## Pseudomonas putida diguanylate cyclase (PP_3663)

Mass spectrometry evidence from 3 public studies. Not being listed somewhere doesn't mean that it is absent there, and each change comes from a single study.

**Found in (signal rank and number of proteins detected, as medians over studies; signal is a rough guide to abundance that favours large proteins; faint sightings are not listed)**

• cultured cells  #1800 of 3700 (1 study)

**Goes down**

• isoprenol vs no isoprenol, in Pseudomonas putida KT2440 strain HGL0496 cultured in M9 glucose medium: 3.3x (n=3)
• isoprenol vs no isoprenol, in Pseudomonas putida KT2440 strain HGL0500 cultured in M9 glucose medium: 3.9x (n=3)
• CRISPRi PP_0814+PP_0815+PP_1506 vs control strain, in Pseudomonas putida KT2440 CRISPRi strains engineered for isoprenol production: quantified only in control (n=3)